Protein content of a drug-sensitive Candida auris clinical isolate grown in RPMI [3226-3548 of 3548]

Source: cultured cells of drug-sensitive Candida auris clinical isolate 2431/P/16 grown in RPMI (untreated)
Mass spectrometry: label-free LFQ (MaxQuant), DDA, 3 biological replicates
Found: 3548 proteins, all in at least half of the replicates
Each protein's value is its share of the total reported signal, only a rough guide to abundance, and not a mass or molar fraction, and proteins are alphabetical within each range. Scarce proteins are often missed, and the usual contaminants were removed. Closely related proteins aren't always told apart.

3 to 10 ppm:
B9J08_000016 (EXS domain-containing protein); B9J08_000043 (YMC020W-like alpha/beta hydrolase domain-containing protein); B9J08_000045 (ISWI chromatin-remodeling complex ATPase ISW2); B9J08_000059 (Peroxisome assembly protein 22); B9J08_000062 (FHA domain-containing protein); B9J08_000065 (Pre-mRNA-splicing factor SPF27); B9J08_000068 (Uncharacterized protein); B9J08_000078 (Uncharacterized protein); B9J08_000094 (DNA mismatch repair protein MutL); B9J08_000100 (Uncharacterized protein); B9J08_000163 (tRNA(His) guanylyltransferase).
B9J08_000166 (Suf domain-containing protein); B9J08_000228 (DH domain-containing protein); B9J08_000237 (Uncharacterized protein); B9J08_000240 (Rad60-SLD domain-containing protein); B9J08_000289 (zinc_ribbon_16 domain-containing protein); B9J08_000294 (Chromatin modification-related protein EAF6); B9J08_000316 (Ribosome biogenesis protein NSA1); B9J08_000317 (Kinesin motor domain-containing protein); B9J08_000342 (Mitochondrial carrier protein); B9J08_000356 (Glutamyl-tRNA synthetase); B9J08_000371 (GTP-binding protein).
B9J08_000390 (Mitochondrial carrier protein LEU5); B9J08_000396 (Spc7 domain-containing protein); B9J08_000406 (Uncharacterized protein); B9J08_000430 (ADP-ribose 1''-phosphate phosphatase); B9J08_000433 (Adenosylmethionine decarboxylase); B9J08_000451 (Zn(2)-C6 fungal-type domain-containing protein); B9J08_000467 (Uncharacterized protein); B9J08_000483 (Heat shock protein SSA1); B9J08_000509 (Metallophos domain-containing protein); B9J08_000512 (Thioesterase domain-containing protein); B9J08_000541 (Uncharacterized protein).
B9J08_000555 (LIM zinc-binding domain-containing protein); B9J08_000576 (Lysophospholipase NTE1); B9J08_000599 (SAC3/GANP/THP3 conserved domain-containing protein); B9J08_000601 (Protein DSF2); B9J08_000620 (FHA domain-containing protein); B9J08_000621 (DASH complex subunit SPC19); B9J08_000639 (Abasic site processing protein); B9J08_000688 (JmjC domain-containing histone demethylation protein 1); B9J08_000741 (SP-RING-type domain-containing protein); B9J08_000748 (Uncharacterized protein); B9J08_000750 (Myb-like domain-containing protein).
B9J08_000767 (Uncharacterized protein); B9J08_000770 (SURP motif domain-containing protein); B9J08_000777 (Arrestin_C domain-containing protein); B9J08_000792 (Uncharacterized protein); B9J08_000801 (DASH complex subunit DAD3); B9J08_000806 (Uncharacterized protein); B9J08_000916 (B-block_TFIIIC domain-containing protein); B9J08_000950 (SMK-1 domain-containing protein); B9J08_000972 (Uncharacterized protein); B9J08_000973 (Fcf2 pre-rRNA processing C-terminal domain-containing protein); B9J08_001006 (Magnesium transporter).
B9J08_001021 (TPR_REGION domain-containing protein); B9J08_001023 (Uncharacterized protein); B9J08_001038 (Factor arrest protein 11); B9J08_001062 (ATP-dependent RNA helicase); B9J08_001093 (Protein HIR); B9J08_001101 (STB6-like N-terminal domain-containing protein); B9J08_001120 (Heat shock transcription factor); B9J08_001121 (Copper-fist domain-containing protein); B9J08_001131 (Protein kinase domain-containing protein); B9J08_001141 (Condensin complex subunit 1); B9J08_001174 (Uncharacterized protein).
B9J08_001175 (DUF726-domain-containing protein); B9J08_001181 (Uncharacterized protein); B9J08_001215 (Uncharacterized protein); B9J08_001218 (Uncharacterized protein); B9J08_001237 (AP complex subunit sigma); B9J08_001241 (Aa_trans domain-containing protein); B9J08_001247 (Uncharacterized protein); B9J08_001253 (Derlin); B9J08_001254 (Calcium/proton exchanger); B9J08_001273 (Vps53_N domain-containing protein); B9J08_001275 (Arrestin_C domain-containing protein).
B9J08_001279 (Aldedh domain-containing protein); B9J08_001304 (tRNA-dihydrouridine synthase); B9J08_001332 (BHLH domain-containing protein); B9J08_001397 (GPI mannosyltransferase 1); B9J08_001399 (Mitochondrial carrier protein); B9J08_001414 (E3 ubiquitin-protein ligase); B9J08_001415 (E3 ubiquitin-protein ligase); B9J08_001425 (Uncharacterized protein); B9J08_001431 (RING-type domain-containing protein); B9J08_001464 (Phosphate:H+ symporter); B9J08_001509 (Uncharacterized protein).
B9J08_001541 (Aa_trans domain-containing protein); B9J08_001574 (EngB-type G domain-containing protein); B9J08_001610 (Exosome complex protein); B9J08_001619 (Protein kinase domain-containing protein); B9J08_001641 (Fe-S_biosyn domain-containing protein); B9J08_001666 (Uncharacterized protein); B9J08_001667 (DNA polymerase II subunit 2); B9J08_001681 (ORC_WH_C domain-containing protein); B9J08_001699 (Uncharacterized protein); B9J08_001704 (AAA domain-containing protein); B9J08_001710 (Anaphase-promoting complex subunit 4).
B9J08_001715 (Uridine kinase); B9J08_001716 (RNA helicase); B9J08_001720 (Fungal_trans domain-containing protein); B9J08_001730 (Uncharacterized protein); B9J08_001736 (Ribosome assembly protein 3); B9J08_001749 (Uncharacterized protein); B9J08_001758 (Zds_C domain-containing protein); B9J08_001764 (F-box domain-containing protein); B9J08_001782 (Splicing factor YJU2); B9J08_001785 (Potassium channel tetramerisation-type BTB domain-containing protein); B9J08_001790 (Autophagy-related protein 6).
B9J08_001793 (Alpha-1,3-glucosyltransferase); B9J08_001796 (RNA helicase); B9J08_001819 (CULLIN_2 domain-containing protein); B9J08_001888 (Spindle pole body component); B9J08_001946 (Xylanolytic transcriptional activator regulatory domain-containing protein); B9J08_001985 (Beta-glucosidase); B9J08_001987 (L-lactate dehydrogenase (cytochrome)); B9J08_002012 (Uncharacterized protein); B9J08_002022 (Chromatin assembly factor 1 subunit A); B9J08_002042 (Protein phosphatase); B9J08_002047 (ADP-ribosylation factor GTPase-activating protein).
B9J08_002048 (CDK-activating kinase assembly factor MAT1); B9J08_002064 (Uncharacterized protein); B9J08_002080 (Potassium transport protein); B9J08_002095 (tRNA wybutosine-synthesizing protein 2); B9J08_002121 (Pre-mRNA-splicing factor ISY1); B9J08_002144 (UDENN domain-containing protein); B9J08_002170 (Zn(2)-C6 fungal-type domain-containing protein); B9J08_002181 (1-phosphatidylinositol-3-phosphate 5-kinase); B9J08_002197 (DNA repair protein RAD5); B9J08_002215 (HIT-type domain-containing protein); B9J08_002217 (Zn(2)-C6 fungal-type domain-containing protein).
B9J08_002226 (Uncharacterized protein); B9J08_002229 (LicD/FKTN/FKRP nucleotidyltransferase domain-containing protein); B9J08_002281 (Uncharacterized protein); B9J08_002310 (2-phosphotransferase); B9J08_002344 (HTH APSES-type domain-containing protein); B9J08_002352 (Magnesium-dependent phosphatase-1); B9J08_002358 (PIPK domain-containing protein); B9J08_002362 (DUF676 domain-containing protein); B9J08_002376 (Protein DML1); B9J08_002382 (Vacuolar import and degradation protein); B9J08_002431 (Vacuolar protein sorting-associated protein 28).
B9J08_002490 (U4/U6.U5 tri-snRNP-associated protein 1); B9J08_002504 (PRP1_N domain-containing protein); B9J08_002623 (Tubulin-folding cofactor D ARM repeats domain-containing protein); B9J08_002636 (RRM domain-containing protein); B9J08_002679 (Enhancer of polycomb-like protein); B9J08_002684 (NDT80 domain-containing protein); B9J08_002720 (DASH complex subunit SPC34); B9J08_002730 (Uncharacterized protein); B9J08_002757 (Uncharacterized protein); B9J08_002824 (CDT1_C domain-containing protein); B9J08_002843 (Uncharacterized protein).
B9J08_002850 (Histone deacetylase); B9J08_002853 (Zn(2)-C6 fungal-type domain-containing protein); B9J08_002871 (Uncharacterized protein); B9J08_002883 (Spliceosomal protein DIB1); B9J08_002894 (Actin-like protein ARP6); B9J08_002913 (U1-type domain-containing protein); B9J08_002943 (SpoU_sub_bind domain-containing protein); B9J08_002976 (DUF833-domain-containing protein); B9J08_002983 (G domain-containing protein); B9J08_002999 (NUDE domain-containing protein); B9J08_003006 (NFACT-R_1 domain-containing protein).
B9J08_003051 (Uncharacterized protein); B9J08_003057 (SCD domain-containing protein); B9J08_003090 (Kinase); B9J08_003143 (RING-type domain-containing protein); B9J08_003202 (Major facilitator superfamily (MFS) profile domain-containing protein); B9J08_003207 (PEP-CTERM system TPR-repeat lipoprotein); B9J08_003212 (Rap-GAP domain-containing protein); B9J08_003213 (AA_permease domain-containing protein); B9J08_003239 (Anaphase-promoting complex subunit 1); B9J08_003258 (Autophagy-related protein 17); B9J08_003275 (Pheromone-processing carboxypeptidase KEX1).
B9J08_003311 (Uncharacterized protein); B9J08_003320 (SET domain-containing protein); B9J08_003322 (PHD domain-containing protein); B9J08_003340 (Ubiquitin carboxyl-terminal hydrolase); B9J08_003355 (Autophagy-related protein 1); B9J08_003380 (Probable vacuolar protein sorting-associated protein 16 homolog); B9J08_003430 (Mitochondrial Rho GTPase); B9J08_003479 (Zn(2)-C6 fungal-type domain-containing protein); B9J08_003496 (Cysteine protease); B9J08_003507 (J domain-containing protein); B9J08_003525 (2-(3-amino-3-carboxypropyl)histidine synthase subunit 2).
B9J08_003526 (BBC1/AIM3 cysteine proteinase-fold domain-containing protein); B9J08_003600 (RRM domain-containing protein); B9J08_003637 (Gag1-like clamp domain-containing protein); B9J08_003639 (CNH domain-containing protein); B9J08_003652 (C2H2-type domain-containing protein); B9J08_003661 (SWR1-complex protein 5); B9J08_003674 (Mitochondrial inner membrane protease subunit); B9J08_003680 (Lariat debranching enzyme C-terminal domain-containing protein); B9J08_003686 (Vacuolar ATPase assembly protein VMA22); B9J08_003691 (Mediator of RNA polymerase II transcription subunit 21); B9J08_003696 (Uncharacterized protein).
B9J08_003709 (Uncharacterized protein); B9J08_003718 (Uncharacterized protein); B9J08_003727 (RNA helicase); B9J08_003735 (Protein kinase domain-containing protein); B9J08_003765 (Phosphatidylinositol 3-kinase VPS34); B9J08_003803 (MI domain-containing protein); B9J08_003837 (Glucosamine-6-phosphate isomerase); B9J08_003844 (Methyltransf_11 domain-containing protein); B9J08_003848 (PX domain-containing protein); B9J08_003858 (Mediator of RNA polymerase II transcription subunit 13); B9J08_003881 (Amino-acid acetyltransferase, mitochondrial).
B9J08_003885 (inositol phosphorylceramide mannosyltransferase); B9J08_003897 (Intu_longin_1 domain-containing protein); B9J08_003933 (Vacuolar ATPase assembly integral membrane protein VPH2); B9J08_003934 (Alanyl-transfer RNA synthetases family profile domain-containing protein); B9J08_003941 (2,5-diamino-6-(5-phospho-D-ribosylamino)pyrimidin-4(3H)-one reductase); B9J08_004018 (Metallo-beta-lactamase domain-containing protein); B9J08_004028 (Non-specific serine/threonine protein kinase); B9J08_004040 (Uncharacterized protein); B9J08_004057 (tRNA_int_end_N2 domain-containing protein); B9J08_004074 (EF-hand domain-containing protein); B9J08_004086 (Kinetochore protein NDC80).
B9J08_004119 (PIH1 domain-containing protein); B9J08_004166 (AAA_23 domain-containing protein); B9J08_004168 (Uncharacterized protein); B9J08_004178 (PH domain-containing protein); B9J08_004208 (Uncharacterized protein); B9J08_004211 (Uncharacterized protein); B9J08_004252 (Phosphatase PP2A regulatory subunit A/Splicing factor 3B subunit 1-like HEAT repeat domain-containing protein); B9J08_004271 (BZIP domain-containing protein); B9J08_004353 (Zn(2)-C6 fungal-type domain-containing protein); B9J08_004386 (PCI domain-containing protein); B9J08_004395 (Uncharacterized protein).
B9J08_004404 (Uncharacterized protein); B9J08_004415 (Uncharacterized protein); B9J08_004421 (Zn(2)-C6 fungal-type domain-containing protein); B9J08_004436 (Major facilitator superfamily (MFS) profile domain-containing protein); B9J08_004447 (Mannosyltransferase); B9J08_004465 (Uncharacterized protein); B9J08_004523 (Polynucleotide adenylyltransferase); B9J08_004592 (TPT domain-containing protein); B9J08_004593 (Sodium/hydrogen exchanger); B9J08_004617 (Uncharacterized protein); B9J08_004621 (RRM domain-containing protein).
B9J08_004627 (PUM-HD domain-containing protein); B9J08_004638 (C2H2-type domain-containing protein); B9J08_004640 (Protein mitochondrial); B9J08_004644 (Protein-serine/threonine kinase); B9J08_004656 (Acyl-CoA dehydrogenase); B9J08_004684 (PHD-type domain-containing protein); B9J08_004691 (t-SNARE coiled-coil homology domain-containing protein); B9J08_004694 (SAP30_Sin3_bdg domain-containing protein); B9J08_004748 (Uncharacterized protein); B9J08_004756 (Uncharacterized protein); B9J08_004772 (Major facilitator superfamily (MFS) profile domain-containing protein).
B9J08_004783 (SBE2/SBE22 middle domain-containing protein); B9J08_004796 (RRM domain-containing protein); B9J08_004801 (Ribonuclease P protein subunit); B9J08_004805 (Arrestin_C domain-containing protein); B9J08_004808 (SPT2 chromatin protein); B9J08_004812 (Uncharacterized protein); B9J08_004862 (Chromatin modification-related protein); B9J08_004867 (tRNA_lig_kinase domain-containing protein); B9J08_004919 (Uncharacterized protein); B9J08_004920 (ANK_REP_REGION domain-containing protein); B9J08_004926 (Inheritance of peroxisomes protein 1).
B9J08_004934 (Uncharacterized protein); B9J08_004968 (VPS9 domain-containing protein); B9J08_005098 (GLC7-interacting protein 3); B9J08_005105 (Dipeptidyl aminopeptidase); B9J08_005115 (Obg family GTPase CgtA); B9J08_005119 (B-related factor 1); B9J08_005147 (Uncharacterized protein); B9J08_005192 (PAPA-1 domain-containing protein); B9J08_005193 (Uncharacterized protein); B9J08_005198 (RGS domain-containing protein); B9J08_005227 (Uncharacterized protein).
B9J08_005255 (FHA domain-containing protein); B9J08_005264 (Guanine deaminase); B9J08_005288 (PCI domain-containing protein); B9J08_005298 (BZIP domain-containing protein); B9J08_005347 (PEP-CTERM system TPR-repeat lipoprotein); B9J08_005361 (Chromatin modification-related protein EAF7); B9J08_005376 (Postreplication repair E3 ubiquitin-protein ligase RAD18); B9J08_005412 (Non-specific serine/threonine protein kinase); B9J08_005470 (Uncharacterized protein); B9J08_005479 (Uncharacterized protein); B9J08_005496 (DNA-(apurinic or apyrimidinic site) lyase).
B9J08_005506 (HECT domain-containing protein); GUF1 (Translation factor GUF1, mitochondrial); KAE1 (tRNA N6-adenosine threonylcarbamoyltransferase); MED16 (Mediator of RNA polymerase II transcription subunit 16); MED5 (Mediator of RNA polymerase II transcription subunit 5); MMM1 (Maintenance of mitochondrial morphology protein 1); NCS2 (Cytoplasmic tRNA 2-thiolation protein 2); NCS6 (Cytoplasmic tRNA 2-thiolation protein 1); PSD2 (Phosphatidylserine decarboxylase proenzyme 2).

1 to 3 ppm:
B9J08_000083 (Uncharacterized protein); B9J08_000085 (Uncharacterized protein); B9J08_000161 (Suppressor of forked domain-containing protein); B9J08_001350 (WD_REPEATS_REGION domain-containing protein); B9J08_001367 (Zn(2)-C6 fungal-type domain-containing protein); B9J08_001718 (Uncharacterized protein); B9J08_001826 (Transcriptional activator hac1); B9J08_001899 (Multi drug resistance-associated protein); B9J08_002090 (Uncharacterized protein); B9J08_002264 (3-oxoacyl-[acyl-carrier-protein] synthase); B9J08_003400 (Small ribosomal subunit protein mS33); B9J08_003754 (Uncharacterized protein); B9J08_003995 (Nitrogen permease regulator 2); B9J08_004268 (Uncharacterized protein); B9J08_004425 (DNA mismatch repair protein S5 domain-containing protein); B9J08_004449 (Uncharacterized protein); B9J08_004606 (DUF676 domain-containing protein); B9J08_004798 (Ornithine carbamoyltransferase); B9J08_004875 (Uncharacterized protein); B9J08_004898 (Major facilitator superfamily (MFS) profile domain-containing protein); B9J08_004913 (Multi drug resistance-associated protein); B9J08_005112 (Ribonucleoside-diphosphate reductase).
B9J08_005162 (Probable transporter MCH1).

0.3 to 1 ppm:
B9J08_000149 (FYVE-type domain-containing protein); B9J08_000548 (Magnesium transporter); B9J08_001552 (Arrestin_N domain-containing protein); B9J08_004551 (Type VII secretion-associated serine protease mycosin).

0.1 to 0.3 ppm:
B9J08_001289 (C2H2-type domain-containing protein).